Escherichia coli lon – Lon protease [P0A9M0]

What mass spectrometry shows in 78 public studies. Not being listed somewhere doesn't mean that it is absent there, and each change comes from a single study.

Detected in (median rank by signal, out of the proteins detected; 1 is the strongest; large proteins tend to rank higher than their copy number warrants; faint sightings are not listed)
- cultured cells (Escherichia coli with Escherichia virus T7): #120 of 2700 (1 study)
- cultured cells: #190 of 1700 (63 studies, middle half 140 to 300)
- cultured cells (Escherichia coli with Eggerthella lenta): #160 of 1300 (1 study)
- biofilm: #240 of 2100 (2 studies, 200 to 290)
- adhered cells: #190 of 1000 (1 study)
- cultured cells (Escherichia coli with Escherichia phage hildybeyeler): #370 of 2400 (1 study)
- SNU-C5 cells (Homo sapiens with Escherichia coli): #3400 of 9100 (1 study)

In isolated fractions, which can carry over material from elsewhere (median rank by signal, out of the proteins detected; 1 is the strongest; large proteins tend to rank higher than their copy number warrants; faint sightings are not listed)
- cultured cells, membrane vesicles, gradient fraction 8: #62 of 2000 (1 study)
- cultured cells, membrane vesicles, gradient fraction 10: #56 of 1100 (1 study)
- cultured cells, membrane vesicles: #65 of 1500 (1 study)
- cultured cells, membrane vesicles, gradient fraction 7: #77 of 2000 (1 study)
- cultured cells, membrane vesicles, gradient fraction 11: #80 of 1900 (1 study)
- cultured cells, membranes: #100 of 2000 (1 study)
- cultured cells, membrane vesicles, gradient fraction 2: #62 of 760 (1 study)
- cultured cells, inclusion bodies: #84 of 1100 (1 study)
- cultured cells, membrane vesicles, gradient fraction 6: #110 of 2000 (1 study)
- colony biofilm, outer membrane and extracellular matrix: #67 of 610 (1 study)
- cultured cells, membrane vesicles, gradient fraction 3: #120 of 1600 (1 study)
- cultured cells, membrane vesicles, gradient fraction 5: #140 of 2000 (1 study)
- cultured cells, 30S ribosomal particles: #100 of 1000 (1 study)
- cultured cells, membrane vesicles, gradient fraction 4: #150 of 2000 (1 study)
- cultured cells, 40S particles: #130 of 1000 (1 study)
- cultured cells, 20S particles: #150 of 1100 (1 study)
- cultured cells, 50S ribosomal particles: #130 of 860 (1 study)
- cultured cells, Tris-soluble fraction: #140 of 830 (1 study)
- cultured cells, soluble high molecular weight fraction: #230 of 1800 (1 study)
- culture medium (Escherichia phage lambda with Escherichia coli): #250 of 1500 (1 study)
- cultured cells, Tris/SDS-soluble fraction: #180 of 650 (1 study)
- cultured cells, OOPS interphase: #230 of 1100 (1 study)
- cultured cells, soluble fraction: #390 of 2100 (1 study)
- cultured cells, insoluble fraction: #470 of 1900 (3 studies, 82 to 520)
- cultured cells, protein aggregates: #580 of 2400 (1 study)

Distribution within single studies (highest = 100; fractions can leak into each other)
- fractions of cultured cells: Tris/SDS-soluble fraction 100, Tris-soluble fraction 75, Tris/Triton X-100-soluble fraction 15

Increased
- dnaKJ deletion vs wild type — Escherichia coli MG1655 cells grown in LB — 6.9x (n=2)
- editing-deficient IleRS vs wild-type IleRS, both with clpB deletion and valine added — Escherichia coli K-12 cells — 3.7x (n=4)
- editing-deficient IleRS vs wild-type IleRS, both with clpB deletion and norvaline added — Escherichia coli K-12 cells — 3x (n=4)
- valine added vs no addition, editing-deficient IleRS with clpB deletion — Escherichia coli K-12 cells — 3.1x (n=4)
- norvaline added vs no addition, editing-deficient IleRS with clpB deletion — Escherichia coli K-12 cells — 2.6x (n=4); this study has 2 more such comparisons
- rpoB H526Y mutant vs wild type — Escherichia coli MG1655 cultures grown to mid-log phase — 1.6x (n=3)
- evolved K4Me1 vs K4e parental strain, during mevalonate production — engineered formatotrophic Escherichia coli K4 strains carrying the mevalonate pathway plasmid — 18x (n=4)
- evolved K4Me2 vs K4e parental strain, during mevalonate production — engineered formatotrophic Escherichia coli K4 strains carrying the mevalonate pathway plasmid — 26x (n=4)
- glucose plus casamino acids vs glucose only, strain LY177 — Escherichia coli cells grown in M9 minimal medium — 1.7x (n=3)
- EPEC-0 infection (2 h) vs uninfected — human SNU-C5 colorectal cancer cells — 3.2x (n=2)
- EPEC-1 infection (2 h) vs uninfected — human SNU-C5 colorectal cancer cells — 14x (n=2)
- EPEC-2 infection (2 h) vs uninfected — human SNU-C5 colorectal cancer cells — 12x (n=2)
- EPEC-1 TirAA infection (2 h) vs uninfected — human SNU-C5 colorectal cancer cells — 17x (n=2)

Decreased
- 90 min outgrowth vs stationary phase (0 min) — Escherichia coli K-12 cells growing in LB — 1.5x (n=2)
- 0.95 mM glyphosate from start (chronic) vs vehicle control — Escherichia coli K-12 MG1655 cultures in minimal medium — 1.8x (n=3)
- strain LY177 vs strain BW25113, both in glucose — Escherichia coli cells grown in M9 minimal medium — 2x (n=3)

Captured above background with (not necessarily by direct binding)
- RpoB-SPA pull-down vs untagged K12 mock pull-down — anti-FLAG pull-downs from Escherichia coli K12 lysate with TEV elution — 19x (n=3, technical repeats)
- phosphohistidine analog probe pull-down vs methyl control probe pull-down — photoaffinity probe streptavidin pull-downs from Escherichia coli K-12 lysate — 2.9x (n=3)

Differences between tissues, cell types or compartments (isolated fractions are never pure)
- Tris/Triton X-100-soluble fraction vs Tris-soluble fraction — Escherichia coli K-12 MG1655 cells grown in LB to early stationary phase — 3.3x lower (n=3)